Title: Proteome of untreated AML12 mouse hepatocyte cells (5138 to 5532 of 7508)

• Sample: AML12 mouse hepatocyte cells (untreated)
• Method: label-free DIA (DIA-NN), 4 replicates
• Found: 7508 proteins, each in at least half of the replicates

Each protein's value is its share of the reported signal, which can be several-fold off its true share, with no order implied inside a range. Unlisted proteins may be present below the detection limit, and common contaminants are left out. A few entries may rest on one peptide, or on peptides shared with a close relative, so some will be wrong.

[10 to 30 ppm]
• Aasdhppt – L-aminoadipate-semialdehyde dehydrogenase-phosphopantetheinyl transferase
• Abcc5 – ATP-binding cassette sub-family C member 5
• Abhd10 – Palmitoyl-protein thioesterase ABHD10, mitochondrial
• Abhd2 – Monoacylglycerol lipase ABHD2
• Abhd5 – 1-acylglycerol-3-phosphate O-acyltransferase ABHD5
• Acss2 – Acetyl-coenzyme A synthetase, cytoplasmic
• Actn2 – Alpha-actinin-2
• Adam17 – Disintegrin and metalloproteinase domain-containing protein 17
• Adat1 – tRNA-specific adenosine deaminase 1
• Adat2 – tRNA-specific adenosine deaminase 2
• Adat3 – Probable inactive tRNA-specific adenosine deaminase-like protein 3
• Afap1 – Actin filament-associated protein 1
• Afg1l – AFG1-like ATPase
• Agap3 – Arf-GAP with GTPase, ANK repeat and PH domain-containing protein 3
• Ahr – Aryl hydrocarbon receptor
• Aim2 – Interferon-inducible protein AIM2
• Akap10 – A-kinase anchor protein 10, mitochondrial
• Akt2 – RAC-beta serine/threonine-protein kinase
• Alg9 – Alpha-1,2-mannosyltransferase ALG9
• Anapc10 – Anaphase-promoting complex subunit 10
• Ankrd52 – Serine/threonine-protein phosphatase 6 regulatory ankyrin repeat subunit C
• Anks4b – Ankyrin repeat and SAM domain-containing protein 4B
• Ap4m1 – AP-4 complex subunit mu-1
• Ap5s1 – AP-5 complex subunit sigma-1
• Apba3 – Amyloid-beta A4 precursor protein-binding family A member 3
• Arb2a – Cotranscriptional regulator ARB2A
• Arl2bp – ADP-ribosylation factor-like protein 2-binding protein
• Arvcf – Splicing regulator ARVCF
• Atg4a – Cysteine protease ATG4A
• Atp9b – Probable phospholipid-transporting ATPase IIB
• Aurka – Aurora kinase A
• Avpi1 – Arginine vasopressin-induced protein 1
• B3GNT2 – N-acetyllactosaminide beta-1,3-N-acetylglucosaminyltransferase 2
• B4galt7 – Beta-1,4-galactosyltransferase 7
• Bend3 – BEN domain-containing protein 3
• Bloc1s3 – Biogenesis of lysosome-related organelles complex 1 subunit 3
• Bnip2 – BCL2/adenovirus E1B 19 kDa protein-interacting protein 2
• Bpifa3 – BPI fold-containing family A member 3
• Brd1 – Bromodomain-containing protein 1
• Brk1 – Protein BRICK1
• Btg1 – Protein BTG1
• Bub1b – Mitotic checkpoint serine/threonine-protein kinase BUB1 beta
• C1d – Nuclear nucleic acid-binding protein C1D
• Cactin – Splicing factor Cactin
• Card10 – Caspase recruitment domain-containing protein 10
• Casc3 – Protein CASC3
• Casp2 – Caspase-2
• Cass4 – Cas scaffolding protein family member 4
• Cbx8 – Chromobox protein homolog 8
• Ccdc134 – Coiled-coil domain-containing protein 134
• Ccdc186 – Coiled-coil domain-containing protein 186
• Ccdc51 – Mitochondrial potassium channel
• Ccdc9b/Ccdc9 – Coiled-coil domain-containing protein 9B
• Ccnt1 – Cyclin-T1
• Cdc42bpa – Serine/threonine-protein kinase MRCK alpha
• Cdh11 – Cadherin-11
• Cebpzos – Protein CEBPZOS
• Cep170b – Centrosomal protein of 170 kDa protein B
• Champ1 – Chromosome alignment-maintaining phosphoprotein 1
• Chd1l – Chromodomain-helicase-DNA-binding protein 1-like
• Clcn7 – H(+)/Cl(-) exchange transporter 7
• Col4a1 – Collagen alpha-1(IV) chain
• Commd6 – COMM domain-containing protein 6
• Cops7b – COP9 signalosome complex subunit 7b
• Cox17 – Cytochrome c oxidase copper chaperone
• Cpeb4/Cpeb3/Cpeb2 – Cytoplasmic polyadenylation element-binding protein 4
• Cpq – Carboxypeptidase Q
• Creld1 – Protein disulfide isomerase Creld1
• Crmp1/Dpysl3 – Dihydropyrimidinase-related protein 1
• Ctdspl2 – CTD small phosphatase-like protein 2
• Cuedc1 – CUE domain-containing protein 1
• Cyld – Ubiquitin carboxyl-terminal hydrolase CYLD
• Dcp1a – mRNA-decapping enzyme 1A
• Ddx55 – ATP-dependent RNA helicase DDX55
• Dennd2b – DENN domain-containing protein 2B
• Depdc7 – DEP domain-containing protein 7
• Derpc – Decreased expression in renal and prostate cancer protein
• Dgat1 – Diacylglycerol O-acyltransferase 1
• Dmxl1 – DmX-like protein 1
• Dna2 – DNA replication ATP-dependent helicase/nuclease DNA2
• Dnajc15 – DnaJ homolog subfamily C member 15
• Dnajc22 – DnaJ homolog subfamily C member 22
• Dnmbp – Dynamin-binding protein
• Dph1 – 2-(3-amino-3-carboxypropyl)histidine synthase subunit 1
• Dpy30 – Protein dpy-30 homolog
• Dsn1 – Kinetochore-associated protein DSN1 homolog
• Dusp11 – RNA/RNP complex-1-interacting phosphatase
• Dvl1/Dvl2/Dvl3 – Segment polarity protein dishevelled homolog DVL-1
• Dxo – Decapping and exoribonuclease protein
• Eepd1 – Endonuclease/exonuclease/phosphatase family domain-containing protein 1
• Eif4enif1 – Eukaryotic translation initiation factor 4E transporter
• Elmo3 – Engulfment and cell motility protein 3
• Enpp1 – Ectonucleotide pyrophosphatase/phosphodiesterase family member 1
• Entpd7 – Ectonucleoside triphosphate diphosphohydrolase 7
• Ep400 – E1A-binding protein p400
• Epg5 – Ectopic P granules protein 5 homolog
• Ercc3 – General transcription and DNA repair factor IIH helicase/translocase subunit XPB
• Eri3 – ERI1 exoribonuclease 3
• Exd2 – Exonuclease 3'-5' domain-containing protein 2
• Exog – Nuclease EXOG, mitochondrial
• Extl2 – Exostosin-like 2
• Fam120c – Constitutive coactivator of PPAR-gamma-like protein 2
• Fam210b – Protein FAM210B, mitochondrial
• Farp2 – FERM, ARHGEF and pleckstrin domain-containing protein 2
• Fbxo3 – F-box only protein 3
• Fez2 – Fasciculation and elongation protein zeta-2
• Fgfr1/Fgfr2/Fgfr4/… – Fibroblast growth factor receptor 1
• Fgfr1op2 – FGFR1 oncogene partner 2 homolog
• Fggy – FGGY carbohydrate kinase domain-containing protein
• Fhip2b/Fhip2a – FHF complex subunit HOOK-interacting protein 2B
• Flad1 – FAD synthase
• Foxred1 – FAD-dependent oxidoreductase domain-containing protein 1
• Fundc1 – FUN14 domain-containing protein 1
• Fuom – Fucose mutarotase
• Gatb – Glutamyl-tRNA(Gln) amidotransferase subunit B, mitochondrial
• Gcfc2 – Intron Large complex component GCFC2
• Gdap2 – Ganglioside-induced differentiation-associated protein 2
• Gdpgp1 – GDP-D-glucose phosphorylase 1
• Gemin8 – Gem-associated protein 8
• Gga2 – ADP-ribosylation factor-binding protein GGA2
• Ggps1 – Geranylgeranyl pyrophosphate synthase
• Gins2 – DNA replication complex GINS protein PSF2
• Git2 – ARF GTPase-activating protein GIT2
• Gnao1 – Guanine nucleotide-binding protein G(o) subunit alpha
• Gnpda2 – Glucosamine-6-phosphate deaminase 2
• Golga4 – Golgin subfamily A member 4
• Golga5 – Golgin subfamily A member 5
• Gorab – RAB6-interacting golgin
• Gstt3 – Glutathione S-transferase theta-3
• Gtf2h4 – General transcription factor IIH subunit 4
• Gys2/Gys1 – Glycogen [starch] synthase, liver
• Haus1 – HAUS augmin-like complex subunit 1
• Haus3 – HAUS augmin-like complex subunit 3
• Haus7 – HAUS augmin-like complex subunit 7
• Haus8 – HAUS augmin-like complex subunit 8
• Hdac10 – Polyamine deacetylase HDAC10
• Hemk2 – Methyltransferase HEMK2
• Herc2 – E3 ubiquitin-protein ligase HERC2
• Herpud1 – Homocysteine-responsive endoplasmic reticulum-resident ubiquitin-like domain member 1 protein
• Hif1an – Hypoxia-inducible factor 1-alpha inhibitor
• Hook1 – Protein Hook homolog 1
• Hps1 – BLOC-3 complex member HPS1
• Hspbap1 – HSPB1-associated protein 1
• Ift25 – Intraflagellar transport protein 25 homolog
• Igf2r – Cation-independent mannose-6-phosphate receptor
• Igfbp4 – Insulin-like growth factor-binding protein 4
• Igsf1 – Immunoglobulin superfamily member 1
• Ikbke – Inhibitor of nuclear factor kappa-B kinase subunit epsilon
• Il1rn – Interleukin-1 receptor antagonist protein
• Inpp5k – Inositol polyphosphate 5-phosphatase K
• Ipo13 – Importin-13
• Iqsec1 – IQ motif and SEC7 domain-containing protein 1
• Isca2 – Iron-sulfur cluster assembly 2 homolog, mitochondrial
• Isg20l2 – Interferon-stimulated 20 kDa exonuclease-like 2
• Itch – E3 ubiquitin-protein ligase Itchy
• Jcad – Junctional cadherin 5-associated protein
• Jmjd1c – Probable JmjC domain-containing histone demethylation protein 2C
• Jmjd7 – Bifunctional peptidase and (3S)-lysyl hydroxylase Jmjd7
• Jtb – Protein JTB
• Kif21a – Kinesin-like protein KIF21A
• Kifbp – KIF-binding protein
• Lgals4 – Galectin-4
• Lias – Lipoyl synthase, mitochondrial
• Lig4 – DNA ligase 4
• Lin9 – Protein lin-9 homolog
• Lpin2 – Phosphatidate phosphatase LPIN2
• Lrch3 – DISP complex protein LRCH3
• Lrrc41 – Leucine-rich repeat-containing protein 41
• LRWD1 – Leucine-rich repeat and WD repeat-containing protein 1
• Man1b1 – Endoplasmic reticulum mannosyl-oligosaccharide 1,2-alpha-mannosidase
• Map2k7 – Dual specificity mitogen-activated protein kinase kinase 7
• Map3k4 – Mitogen-activated protein kinase kinase kinase 4
• Map4k3 – Mitogen-activated protein kinase kinase kinase kinase 3
• Map4k5 – Mitogen-activated protein kinase kinase kinase kinase 5
• Mapda – N6-Methyl-AMP deaminase
• Mapk11 – Mitogen-activated protein kinase 11
• Mapkapk2/Mapkapk3/Prkx – MAP kinase-activated protein kinase 2
• Mapre3 – Microtubule-associated protein RP/EB family member 3
• Mast4 – Microtubule-associated serine/threonine-protein kinase 4
• Mastl – Serine/threonine-protein kinase greatwall
• Mcl1 – Induced myeloid leukemia cell differentiation protein Mcl-1 homolog
• Mcoln1 – Mucolipin-1
• Med12 – Mediator of RNA polymerase II transcription subunit 12
• Med13 – Mediator of RNA polymerase II transcription subunit 13
• Med18 – Mediator of RNA polymerase II transcription subunit 18
• Med24 – Mediator of RNA polymerase II transcription subunit 24
• Mei4 – Meiosis-specific protein MEI4
• Mettl3 – N(6)-adenosine-methyltransferase catalytic subunit METTL3
• Mfn2 – Mitofusin-2
• Mid1 – E3 ubiquitin-protein ligase Midline-1
• Mief1 – Mitochondrial dynamics protein MID51
• Mob3a/Mob3b – MOB kinase activator 3A
• Mocs1 – Molybdenum cofactor biosynthesis protein 1
• Mphosph8 – M-phase phosphoprotein 8
• Mrgbp – MRG/MORF4L-binding protein
• Mrtfa – Myocardin-related transcription factor A
• Mtcl2 – Microtubule cross-linking factor 2
• Mterf4 – Transcription termination factor 4, mitochondrial
• Mtmr3 – Phosphatidylinositol-3,5-bisphosphate 3-phosphatase MTMR3
• Myo10 – Unconventional myosin-X
• Myo19 – Unconventional myosin-XIX
• Myrfl – Myelin regulatory factor-like protein
• Mzt2 – Mitotic-spindle organizing protein 2
• Naf1 – H/ACA ribonucleoprotein complex non-core subunit NAF1
• Nbr1 – Next to BRCA1 gene 1 protein
• Ncdn – Neurochondrin
• Ndufb7 – NADH dehydrogenase [ubiquinone] 1 beta subcomplex subunit 7
• Nectin2 – Nectin-2
• Nf2 – Merlin
• Nfatc1 – Nuclear factor of activated T-cells, cytoplasmic 1
• Nfia – Nuclear factor 1 A-type
• Nfkbia – NF-kappa-B inhibitor alpha
• Nfkbib – NF-kappa-B inhibitor beta
• Nfrkb – Nuclear factor related to kappa-B-binding protein
• Nhlrc3 – NHL repeat-containing protein 3
• Nlrc4 – NLR family CARD domain-containing protein 4
• Nmi – N-myc-interactor
• Nsun7 – Putative methyltransferase NSUN7
• Nubpl – Iron-sulfur cluster transfer protein NUBPL
• Orc1 – Origin recognition complex subunit 1
• Otud7b – OTU domain-containing protein 7B
• Otulin – Ubiquitin thioesterase otulin
• Pam – Peptidyl-glycine alpha-amidating monooxygenase
• Parp2 – Poly [ADP-ribose] polymerase 2
• Parvb – Beta-parvin
• Pcif1 – mRNA (2'-O-methyladenosine-N(6)-)-methyltransferase
• Pcmtd2 – Protein-L-isoaspartate O-methyltransferase domain-containing protein 2
• Pcnt – Pericentrin
• Pcsk9 – Proprotein convertase subtilisin/kexin type 9
• Pdia5 – Protein disulfide-isomerase A5
• Pdk1 – [Pyruvate dehydrogenase (acetyl-transferring)] kinase isozyme 1, mitochondrial
• Peak1 – Inactive tyrosine-protein kinase PEAK1
• Pex13 – Peroxisomal membrane protein PEX13
• Phf10 – PHD finger protein 10
• Phlda1 – Pleckstrin homology-like domain family A member 1
• Phrf1 – PHD and RING finger domain-containing protein 1
• Pik3c2g – Phosphatidylinositol 3-kinase C2 domain-containing subunit gamma
• Pip4k2a/Pip4k2b – Phosphatidylinositol 5-phosphate 4-kinase type-2 alpha
• Pkp4 – Plakophilin-4
• Plekho2 – Pleckstrin homology domain-containing family O member 2
• Plxna2 – Plexin-A2
• Pmf1 – Polyamine-modulated factor 1
• Pnpla2 – Patatin-like phospholipase domain-containing protein 2
• Pnpla7/Pnpla6 – Patatin-like phospholipase domain-containing protein 7
• Pol – Retrovirus-related Pol polyprotein
• Polr2j – DNA-directed RNA polymerase II subunit RPB11
• Polrmt – DNA-directed RNA polymerase, mitochondrial
• Pomp – Proteasome maturation protein
• Pou2f1 – POU domain, class 2, transcription factor 1
• Ppm1f – Protein phosphatase 1F
• Ppp1r37 – Protein phosphatase 1 regulatory subunit 37
• Ppp3cc – Serine/threonine-protein phosphatase 2B catalytic subunit gamma isoform
• Ppp3r1 – Calcineurin subunit B type 1
• Prepl – Prolyl endopeptidase-like
• Prkd2 – Serine/threonine-protein kinase D2
• Prr12 – Proline-rich protein 12
• Prr15l – Proline-rich protein 15-like protein
• Psmb10 – Proteasome subunit beta type-10
• Pstk – L-seryl-tRNA(Sec) kinase
• Ptdss1 – Phosphatidylserine synthase 1
• Ptpn21 – Tyrosine-protein phosphatase non-receptor type 21
• Ptpre – Receptor-type tyrosine-protein phosphatase epsilon
• Ptprj – Receptor-type tyrosine-protein phosphatase eta
• Q3UE31 – Uncharacterized protein KIAA0930 homolog
• Q8K039 – Uncharacterized protein KIAA1143 homolog
• Q8VE95 – UPF0598 protein C8orf82 homolog
• Q9CYI0 – Protein Njmu-R1
• Q9D2X8 – Uncharacterized protein C8orf76 homolog
• Q9D7E4 – UPF0449 protein C19orf25 homolog
• Q9D9H8 – Mitochondrial protein C2orf69 homolog
• Qrsl1 – Glutamyl-tRNA(Gln) amidotransferase subunit A, mitochondrial
• Qsox1 – Sulfhydryl oxidase 1
• Rabl6 – Rab-like protein 6
• Rad51ap1 – RAD51-associated protein 1
• Rassf7 – Ras association domain-containing protein 7
• Rbl1 – Retinoblastoma-like protein 1
• Rcor3 – REST corepressor 3
• Recql5 – ATP-dependent DNA helicase Q5
• Rel – Proto-oncogene c-Rel
• Rem2 – GTP-binding protein REM 2
• Reps1 – RalBP1-associated Eps domain-containing protein 1
• Rft1 – Man(5)GlcNAc(2)-PP-dolichol translocation protein RFT1
• Rhof – Rho-related GTP-binding protein RhoF
• Ripk3 – Receptor-interacting serine/threonine-protein kinase 3
• Rlig1 – RNA ligase 1
• Rmdn1 – Regulator of microtubule dynamics protein 1
• Rmnd5a – E3 ubiquitin-protein ligase RMND5A
• Rnf13 – E3 ubiquitin-protein ligase RNF13
• Rnf25 – E3 ubiquitin-protein ligase RNF25
• Rpap1 – RNA polymerase II-associated protein 1
• Rpp14 – Ribonuclease P protein subunit p14
• Rprd2 – Regulation of nuclear pre-mRNA domain-containing protein 2
• Runx1 – Runt-related transcription factor 1
• Sacs – Sacsin
• Samd4a – Protein Smaug homolog 1
• Samd4b – Protein Smaug homolog 2
• Sardh – Sarcosine dehydrogenase, mitochondrial
• Sc5d – Lathosterol oxidase
• Scaf1 – Splicing factor, arginine/serine-rich 19
• Selenoh – Selenoprotein H
• Senp1 – Sentrin-specific protease 1
• Serinc1 – Serine incorporator 1
• Serpine2 – Glia-derived nexin
• Setd7 – Histone-lysine N-methyltransferase SETD7
• Sgk3 – Serine/threonine-protein kinase Sgk3
• Shroom1 – Protein Shroom1
• Sirt5 – NAD-dependent protein deacylase sirtuin-5, mitochondrial
• Slc16a12 – Monocarboxylate transporter 12
• Slc20a2 – Sodium-dependent phosphate transporter 2
• Slc27a1 – Long-chain fatty acid transport protein 1
• Slc35c1 – GDP-fucose transporter 1
• Slc35d1 – Nucleotide sugar transporter SLC35D1
• Slc36a1 – Proton-coupled amino acid transporter 1
• Slc4a10/Slc4a7 – Sodium-driven chloride bicarbonate exchanger
• Slc67a1 – Solute carrier family 22 member 18
• Smap – Small acidic protein
• Smg6 – Telomerase-binding protein EST1A
• Smim20 – Small integral membrane protein 20
• Snx24 – Sorting nexin-24
• Soat2 – Sterol O-acyltransferase 2
• Sox9 – Transcription factor SOX-9
• Spag5 – Sperm-associated antigen 5
• Spdl1 – Protein Spindly
• Spty2d1 – Protein SPT2 homolog
• St6gal1 – Beta-galactoside alpha-2,6-sialyltransferase 1
• Stap2 – Signal-transducing adaptor protein 2
• Stard7 – StAR-related lipid transfer protein 7, mitochondrial
• Supt4h1a/Supt4h1b – Transcription elongation factor SPT4-A
• Surf2 – Surfeit locus protein 2
• Szt2 – KICSTOR complex protein SZT2
• Tada1 – Transcriptional adapter 1
• Taf12 – Transcription initiation factor TFIID subunit 12
• Tango6 – Transport and Golgi organization protein 6 homolog
• Tbc1d10a – TBC1 domain family member 10A
• Tbc1d22a – TBC1 domain family member 22A
• Tdg – G/T mismatch-specific thymine DNA glycosylase
• Tdrd3 – Tudor domain-containing protein 3
• Terf2 – Telomeric repeat-binding factor 2
• Tgs1 – Trimethylguanosine synthase
• Thap11 – THAP domain-containing protein 11
• Timp1 – Metalloproteinase inhibitor 1
• Tmem104 – Transmembrane protein 104
• Tmem132a – Transmembrane protein 132A
• Tmem192 – Transmembrane protein 192
• Tmem41a – Transmembrane protein 41A
• Tmem50b – Transmembrane protein 50B
• Tmem65 – Transmembrane protein 65
• Tor1a – Torsin-1A
• Tor2a – Torsin-2A
• Tpst2 – Protein-tyrosine sulfotransferase 2
• Trappc6a – Trafficking protein particle complex subunit 6A
• Trappc6b – Trafficking protein particle complex subunit 6B
• Trim24 – Transcription intermediary factor 1-alpha
• Trim3 – Tripartite motif-containing protein 3
• Trim38 – E3 ubiquitin-protein ligase TRIM38
• Trim59 – Tripartite motif-containing protein 59
• Trim65 – E3 ubiquitin-protein ligase TRIM65
• Trip4 – Activating signal cointegrator 1
• Tsc22d4 – TSC22 domain family protein 4
• Tsen2 – tRNA-splicing endonuclease subunit Sen2
• Tsen54 – tRNA-splicing endonuclease subunit Sen54
• Ttc21b – Tetratricopeptide repeat protein 21B
• Ttc4 – Tetratricopeptide repeat protein 4
• Ttyh2 – Protein tweety homolog 2
• Tubgcp6 – Gamma-tubulin complex component 6
• Ube2t – Ubiquitin-conjugating enzyme E2 T
• Ubxn7 – UBX domain-containing protein 7
• Ubxn8 – UBX domain-containing protein 8
• Uqcc5 – Ubiquinol-cytochrome c reductase complex assembly factor 5
• Urb1 – Nucleolar pre-ribosomal-associated protein 1
• Urgcp – Up-regulator of cell proliferation
• Usp48 – Ubiquitin carboxyl-terminal hydrolase 48
• Vamp4 – Vesicle-associated membrane protein 4
• Vipas39 – Spermatogenesis-defective protein 39 homolog
• Vldlr – Very low-density lipoprotein receptor
• Vps41 – Vacuolar protein sorting-associated protein 41 homolog
• Wac – WW domain-containing adapter protein with coiled-coil
• Wars2 – Tryptophan--tRNA ligase, mitochondrial
• Was – Actin nucleation-promoting factor WAS
• Wbp4 – WW domain-binding protein 4
• Wdr45 – WD repeat domain phosphoinositide-interacting protein 4
• Wdr45b – WD repeat domain phosphoinositide-interacting protein 3
• Wdr62 – WD repeat-containing protein 62
• Wdr89 – WD repeat-containing protein 89
• Wdtc1 – WD and tetratricopeptide repeats protein 1
• Wipf2 – WAS/WASL-interacting protein family member 2
• Wwox – WW domain-containing oxidoreductase
• Xpnpep2 – Xaa-Pro aminopeptidase 2
• Yif1a – Protein YIF1A
• Ypel5 – Protein yippee-like 5
• Zfa – Zinc finger autosomal protein
• Zfand1 – AN1-type zinc finger protein 1
• Zfand5 – AN1-type zinc finger protein 5
• Znf148 – Zinc finger protein 148
• Znf511 – Zinc finger protein 511